== Coiled-coil domain containing 6 (CCDC6) in Chlorocebus sabaeus ==

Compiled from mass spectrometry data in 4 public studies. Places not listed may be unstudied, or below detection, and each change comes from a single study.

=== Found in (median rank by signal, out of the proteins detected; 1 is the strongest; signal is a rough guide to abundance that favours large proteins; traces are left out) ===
Vero E6 cells (Chlorocebus sabaeus with Severe acute respiratory syndrome coronavirus 2) | #1400 of 4400 (3 studies, 1200 to 2700)
Vero E6 cells | #1700 of 5100 (2 studies, 650 to 2700)
COS-7 cells | #2300 of 7900 (1 study)